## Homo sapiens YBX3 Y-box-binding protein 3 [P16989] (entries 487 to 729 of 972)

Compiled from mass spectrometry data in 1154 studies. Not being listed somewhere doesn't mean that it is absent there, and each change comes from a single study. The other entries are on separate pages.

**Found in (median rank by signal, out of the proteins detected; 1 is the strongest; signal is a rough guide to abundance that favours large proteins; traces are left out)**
- pericytes (Homo sapiens with Severe acute respiratory syndrome coronavirus 2) | #2100 of 6500 (1 study)
- iPSC-derived midbrain dopaminergic neurons | #2100 of 6800 (2 studies, 1400 to 2900)
- nasal epithelium ALI culture (Homo sapiens with Severe acute respiratory syndrome coronavirus 2) | #1700 of 4300 (1 study)
- HFE145 cells | #1300 of 2400 (1 study)
- amniotic fluid cells | #1400 of 2700 (1 study)
- IGROV1 cells | #1900 of 5200 (1 study)
- nasal epithelium ALI culture | #1700 of 4300 (1 study)
- chorionic villi | #1000 of 1500 (1 study)
- NCI-H838 cells | #1500 of 3100 (1 study)
- cortical organoids | #2000 of 5400 (2 studies, 790 to 3100)
- OMM2.3 cells | #1500 of 3300 (1 study)
- bone marrow mesenchymal stem cells | #2300 of 7100 (1 study)
- HepAD38 cells | #1800 of 4400 (1 study)
- KBM-7 cells | #2400 of 7500 (1 study)
- adrenal gland | #2200 of 6300 (3 studies, 1800 to 3800)
- ARPE-19 cells | #2200 of 6600 (2 studies, 1100 to 3300)
- lung | #1900 of 4700 (5 studies, 1500 to 4400)
- subcutaneous adipose tissue | #1900 of 4800 (2 studies, 1700 to 2100)
- HL-60 cells | #2000 of 5500 (4 studies, 790 to 2800)
- enteroids | #2200 of 6300 (1 study)
- 92-1 cells | #1500 of 2900 (1 study)
- MDA-MB-231-LM2 cells | #2100 of 5600 (1 study)
- HK-2 cells (Homo sapiens with Severe acute respiratory syndrome coronavirus 2) | #1800 of 4300 (1 study)
- colon organoids | #1900 of 4800 (2 studies, 1400 to 2500)
- SaOS-2 cells | #2000 of 5400 (2 studies, 1700 to 2400)
- mammary epithelial and breast cancer cell lines | #1800 of 4300 (1 study)
- kidney organoids | #1700 of 3800 (2 studies, 1500 to 2000)
- OE19 cells | #1600 of 3200 (1 study)
- osteosarcoma cells | #2400 of 7100 (1 study)
- KM12L4a cells | #2100 of 5600 (1 study)
- pericytes (Homo sapiens with Human immunodeficiency virus 1 with Severe acute respiratory syndrome coronavirus 2) | #2300 of 6500 (1 study)
- A-498 cells | #2400 of 7400 (1 study)
- liver spheroids | #2200 of 5900 (1 study)
- IMR-90 cells | #2500 of 7500 (1 study)
- myospheres | #1400 of 2500 (1 study)
- mitral valve | #1600 of 3000 (1 study)
- MDA-MB-468 cells | #2100 of 5600 (5 studies, 1000 to 2900)
- A673 cells | #2200 of 5900 (2 studies, 640 to 3800)
- LM3 cells | #2100 of 5300 (1 study)
- stem cell-derived cerebral organoids | #2200 of 5600 (1 study)
- coronary artery smooth muscle cells | #1800 of 3600 (2 studies, 1700 to 1800)
- RMG-1 cells | #1500 of 2500 (1 study)
- UMRC-2 cells | #1400 of 2400 (1 study)
- PC-3 and PC-3M cells | #1500 of 2600 (1 study)
- colon mucosa | #1900 of 4200 (3 studies, 1400 to 2800)
- anterior lens capsule | #2200 of 5500 (1 study)
- monocyte-derived mature dendritic cells | #1800 of 3900 (1 study)
- LN-229 cells | #1600 of 2900 (1 study)
- TEX cells | #2400 of 6800 (1 study)
- T-ALL cells | #2100 of 4800 (2 studies, 1100 to 3000)
- right atrium | #2200 of 5200 (2 studies, 1300 to 3000)
- Ishikawa cells | #2200 of 5400 (2 studies, 990 to 3400)
- right ventricle myocardium | #1500 of 2600 (1 study)
- cerebral organoids | #2400 of 6500 (6 studies, 500 to 5100)
- iPSC-derived cardiac cells | #2500 of 6800 (1 study)
- differentiated neurons | #1700 of 3200 (1 study)
- epithelial cells | #1600 of 2900 (1 study)
- peripheral blood leukemia cells | #2300 of 5600 (3 studies, 2100 to 2700)
- CFPAC-1 cells | #1400 of 2300 (1 study)
- OMM2.5 cells | #1800 of 3400 (1 study)
- epithelium overlying fibroblastic foci | #1500 of 2500 (1 study)
- tumor | #2400 of 6200 (1 study)
- pancreatic neuroendocrine neoplasm | #2600 of 7000 (1 study)
- mature monocyte-derived dendritic cells | #1900 of 3800 (1 study)
- NUGC-4 cells | #1500 of 2300 (1 study)
- AC16 cells (Homo sapiens with Severe acute respiratory syndrome coronavirus 2) | #2000 of 4400 (1 study)
- colon goblet cells | #2500 of 6800 (1 study)
- GAMG cells | #2600 of 7000 (2 studies, 1200 to 4000)
- OVSAHO cells | #2200 of 5000 (1 study)
- KMS-34 cells | #2100 of 4700 (1 study)
- MKN45 cells | #1500 of 2400 (1 study)
- BxPC-3 cells | #1800 of 3300 (3 studies, 730 to 1900)
- UPMD2 cells | #1800 of 3200 (1 study)
- placenta barrier model | #2600 of 7000 (1 study)
- HEK293T cells (Homo sapiens with Severe acute respiratory syndrome coronavirus 2) | #2300 of 5200 (1 study)
- intracellular in epithelial cells (Pseudomonas aeruginosa with Homo sapiens) | #2000 of 4200 (1 study)
- colon | #2100 of 4400 (5 studies, 220 to 3000)
- thrombus | #1500 of 2300 (1 study)
- differentiated neural progenitor cells | #2400 of 5900 (1 study)
- Caco-2 cells (Homo sapiens with Severe acute respiratory syndrome coronavirus 2) | #2300 of 5100 (4 studies, 1100 to 3400)
- intermediate monocytes | #2000 of 4100 (1 study)
- HBLAK cells | #1600 of 2400 (1 study)
- monocyte-derived mature dendritic cells (Homo sapiens with Human alphaherpesvirus 2) | #2000 of 3900 (1 study)
- iPSC-derived macrophages | #2100 of 4500 (4 studies, 1500 to 3000)
- NALM-6 cells | #2900 of 8100 (1 study)
- AsPC-1 cells | #2000 of 4000 (3 studies, 1400 to 2200)
- SCaBER cells | #2400 of 5400 (1 study)
- colorectal cancer organoids | #2500 of 6200 (3 studies, 1200 to 2700)
- HFFF-TERT fibroblasts (Homo sapiens with human cytomegalovirus) | #2400 of 5800 (1 study)
- acute myeloid leukemia cells | #2100 of 4300 (1 study)
- Huh1 cells | #2500 of 5900 (2 studies, 1100 to 3800)
- iPSC-derived astrocytes | #2700 of 6800 (3 studies, 2300 to 3400)
- synovial membrane | #2700 of 7000 (1 study)
- ABC-1 cells | #1900 of 3300 (1 study)
- HepaRG cells | #1500 of 2200 (1 study)
- podocytes | #1600 of 2400 (1 study)
- mature monocyte-derived dendritic cells (Homo sapiens with human herpesvirus 2) | #2000 of 3800 (1 study)
- pelvis bone marrow | #2400 of 5500 (1 study)
- Kasumi-1 cells | #2200 of 4500 (3 studies, 1000 to 2400)
- THP-1 cells (Homo sapiens with Mycobacterium marinum) | #1800 of 3100 (1 study)
- peripheral blood AML blasts | #2500 of 5500 (1 study)
- stem cell-derived cardiomyocyte aggregates | #2100 of 4000 (1 study)
- CHME3 cells | #2000 of 3800 (1 study)
- glioblastoma stem cells | #1900 of 3400 (1 study)
- breast cell lines | #1600 of 2300 (1 study)
- DAOY cells | #2800 of 7000 (1 study)
- Huh7 cells (Homo sapiens with SARS coronavirus) | #2700 of 6500 (1 study)
- mature monocyte-derived dendritic cells (Homo sapiens with human herpesvirus 1) | #2100 of 3800 (1 study)
- NCI-H1568 cells | #2900 of 7200 (1 study)
- B cells | #2300 of 4400 (2 studies, 1100 to 3500)
- CD4+ CAR-T cells | #2500 of 5100 (1 study)
- pericytes | #2800 of 6500 (1 study)
- blastocyst | #2600 of 5800 (1 study)
- monocyte-derived mature dendritic cells (Homo sapiens with Human alphaherpesvirus 1) | #2200 of 3900 (1 study)
- proximal tubular epithelial cells | #2800 of 6400 (1 study)
- kidney tubules | #2500 of 5000 (1 study)
- ovary | #2100 of 3600 (2 studies, 1600 to 2600)
- SW1710 cells | #1800 of 2500 (1 study)
- OKF6/TERT1 cells | #2300 of 4100 (1 study)
- pancreatic stroma | #2600 of 5300 (1 study)
- pancreatic tumor epithelium | #2000 of 3200 (1 study)
- transplanted colon organoids | #2400 of 4700 (1 study)
- paraganglioma | #2100 of 3500 (1 study)
- KARPAS-45 cells | #2100 of 3400 (1 study)
- colon submucosa/wall | #2000 of 3000 (1 study)
- diffuse intrinsic pontine glioma cells | #2200 of 3800 (1 study)
- hepatocyte-like cells | #2100 of 3300 (1 study)
- AML blasts | #2800 of 5800 (2 studies, 2300 to 3200)
- CD4+ T cells | #3200 of 7700 (2 studies, 2400 to 4000)
- pheochromocytoma cells | #2200 of 3600 (1 study)
- astrocytes | #2300 of 4000 (2 studies, 1500 to 3100)
- osteoblasts | #3100 of 7100 (1 study)
- chronic lymphocytic leukemia cells | #2300 of 3800 (3 studies, 1200 to 2700)
- H9 embryonic stem cells | #2500 of 4600 (1 study)
- pleura | #2800 of 5500 (1 study)
- kidney cortex | #2100 of 3100 (1 study)
- monocytes | #2100 of 3000 (3 studies, 1300 to 2100)
- N/TERT-1 keratinocytes | #3200 of 6900 (1 study)
- cardiac microtissue | #2200 of 3300 (1 study)
- stem cell-derived islets | #2600 of 4700 (1 study)
- Tig120 fibroblasts | #2300 of 3500 (1 study)
- ovarian carcinoma | #2600 of 4400 (1 study)
- astrocytes (Homo sapiens with Severe acute respiratory syndrome coronavirus 2) | #2900 of 5600 (1 study)
- THP-1 macrophages | #2900 of 5500 (4 studies, 200 to 3800)
- jejunal mucosa | #3100 of 6400 (1 study)
- valve interstitial cells | #3400 of 7600 (1 study)
- LOUCY cells | #2400 of 3600 (1 study)
- THP-1 macrophages (Homo sapiens with Vaccinia virus) | #3300 of 7200 (1 study)
- peripheral blood leukocytes | #2500 of 4100 (1 study)
- JJN-3 cells | #3700 of 8400 (1 study)
- prostate cancer organoids | #3400 of 7100 (1 study)
- patient-derived glioblastoma cells | #2600 of 4100 (1 study)
- temporal artery | #2600 of 4200 (1 study)
- bone marrow plasma cells | #2700 of 4400 (2 studies, 1700 to 3700)
- HSMM-C3 cells | #2600 of 4100 (1 study)
- SNU-423 cells | #3300 of 6600 (1 study)
- astrocytes (Homo sapiens with Human immunodeficiency virus 1 with Severe acute respiratory syndrome coronavirus 2) | #3100 of 5600 (1 study)
- RH36 cells | #2700 of 4300 (1 study)
- kidney tubular epithelial cells | #4000 of 9200 (1 study)
- OCI-Ly1 cells | #3800 of 7900 (1 study)
- pancreatic islets | #3100 of 5200 (2 studies, 1600 to 4600)
- Hep3B2.1-7 cells | #3500 of 6600 (1 study)
- CD34+ hematopoietic stem/progenitor cells | #3600 of 7000 (1 study)
- pancreatic duct-like organoids | #3100 of 5200 (2 studies, 2400 to 3800)
- liver | #3200 of 5400 (4 studies, 870 to 4100)
- GP2d cells | #3400 of 6200 (1 study)
- HLE-B3 cells | #3000 of 4600 (1 study)
- neural progenitor cells | #3800 of 7300 (3 studies, 880 to 4300)
- NCI-H929 cells | #4300 of 8500 (1 study)
- hepatocytes | #3200 of 4800 (2 studies, 3100 to 3300)
- craniopharyngioma | #3400 of 5300 (1 study)
- RC-K8 cells | #4200 of 7800 (1 study)
- choroid plexus organoids | #3800 of 6300 (1 study)
- THP-1 cells (Homo sapiens with Semliki Forest virus) | #3400 of 4900 (1 study)
- KURAMOCHI cells | #3500 of 5100 (1 study)
- LGG275 astrocytoma cells | #3600 of 5300 (1 study)
- iPSC-derived neuronal cells | #4300 of 7600 (1 study)
- telencephalic organoids | #3800 of 5900 (1 study)
- iPSC-derived neural cells | #4600 of 8300 (1 study)
- Huh7 cells (Homo sapiens with MERS coronavirus) | #4300 of 6900 (1 study)
- brain | #4100 of 6300 (1 study)
- LNCaP AI cells | #4300 of 6700 (1 study)
- Flp-In T-REx 293 cells | #4800 of 8300 (1 study)
- iPSC-derived astrocytes (Homo sapiens with JC polyomavirus) | #4700 of 7600 (1 study)
- embryoid bodies | #4700 of 7200 (1 study)
- midbrain organoids | #4400 of 6300 (1 study)

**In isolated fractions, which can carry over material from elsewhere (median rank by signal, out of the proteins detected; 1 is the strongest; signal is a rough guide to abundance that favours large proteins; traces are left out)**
- HEK293F cells, sucrose cushion pellet | #57 of 2000 (1 study)
- KG-1a cells, SMA-resistant membranes | #95 of 2700 (1 study)
- HEK293F cells, cytosol | #100 of 2900 (1 study)
- HEK293F cells, microsomes | #160 of 3500 (1 study)
- rhabdomyosarcoma cells, membranes | #180 of 4500 (1 study)
- fibroblasts, ribosomes | #74 of 400 (1 study)
- HEK293 cells, Sarkosyl-soluble fraction | #210 of 3300 (1 study)
- HEK293F cells, nucleus | #290 of 5100 (1 study)
- SW480 cells, culture medium | #300 of 5100 (1 study)
- Expi293F cells, ribosomes | #87 of 410 (1 study)
- HEK293 cells, polysome fractions 11-20 | #210 of 2300 (1 study)
- HEK293 cells, soluble fraction | #290 of 4200 (1 study)
- mammary epithelial cells, ribosomes | #140 of 880 (1 study)
- HEK293F cells, cytoplasm | #400 of 5700 (1 study)
- LS1034 cells, culture medium | #410 of 5700 (1 study)
- Jurkat cells, extracellular vesicles | #220 of 1600 (1 study)
- trophectoderm stem cells, nanovesicles | #260 of 2100 (1 study)
- U2OS cells, chromatin | #320 of 3100 (1 study)
- HEK293T cells, microsomes | #460 of 6400 (1 study)
- KU812 cells, RNA-binding proteome | #220 of 1400 (1 study)
- HEK293 cells, exported nanoparticle-condensate complexes | #300 of 2500 (1 study)
- vascular smooth muscle cells, extracellular vesicles | #430 of 3900 (1 study)
- Huh7 cells, polysomes (Homo sapiens with Dengue virus) | #220 of 880 (1 study)
- kidney organoids, cellular fraction | #520 of 4100 (1 study)
- HEK293 cells, mitochondria | #590 of 4900 (4 studies, 340 to 2000)
- BJ fibroblasts, protein aggregates | #330 of 1500 (1 study)
- Huh7 cells, polysomes | #270 of 990 (1 study)
- HEK293 cells, polysome fractions 9-10 | #460 of 2900 (1 study)
- LAPC-4 cells, extracellular vesicles | #660 of 5600 (1 study)
- Huh7 cells, polysomes (Homo sapiens with Zika virus) | #280 of 960 (1 study)
- HD-MB03 cells, nucleus | #420 of 2200 (1 study)
- Huh7 cells, polysomes (Homo sapiens with Poliovirus) | #290 of 990 (1 study)
- fibroblasts, culture medium | #380 of 1700 (1 study)
- A549 cells, early endosomes (Homo sapiens with Influenza A virus) | #800 of 7400 (1 study)
- AC16 cells, extracellular vesicles | #460 of 2000 (1 study)
- naive pluripotent stem cells, chromatin | #820 of 5600 (1 study)
- umbilical vein endothelial cells, mitochondria (Homo sapiens with Acinetobacter baumannii) | #560 of 2600 (1 study)
- BEAS-2B cells, cytoplasm | #690 of 3800 (1 study)
- Jurkat cells, SMA-resistant membranes | #440 of 1500 (1 study)
- MEG-01 cells, secretome | #650 of 2300 (1 study)
- fibroblasts, organelles (Homo sapiens with Murine respirovirus) | #1100 of 6700 (1 study)
- fibroblasts, organelles | #1100 of 6700 (1 study)
- H1299 cells, nuclear inclusions | #820 of 3300 (1 study)
- MDS-L cells, nucleus | #700 of 2400 (1 study)
- U2OS cells, microtubule-enriched residue | #780 of 2800 (1 study)
- IMR-90 cells, insoluble fraction | #1300 of 7300 (1 study)
- BEAS-2B cells, nucleus | #900 of 3600 (1 study)
- BLaER1 cells, chromatin | #1100 of 4800 (1 study)
- foreskin fibroblasts, nucleus | #1000 of 4500 (1 study)
- HCT116 cells, membranes | #940 of 3800 (1 study)
- HCT116 cells, cytoplasm | #880 of 3200 (1 study)
- pancreatic ductal adenocarcinoma cells, secretome | #880 of 3100 (1 study)
- A549 cells, late endosomes (Homo sapiens with Influenza A virus) | #1400 of 7200 (1 study)
- HCT116 cells, nucleus | #980 of 3500 (1 study)
- MDA-MB-231 cells, cytosol | #1100 of 4200 (1 study)
- engineered vascular tissue, soluble extract | #1600 of 8100 (1 study)
- engineered vascular tissue, ECM-enriched extract (guanidine) | #1600 of 7800 (1 study)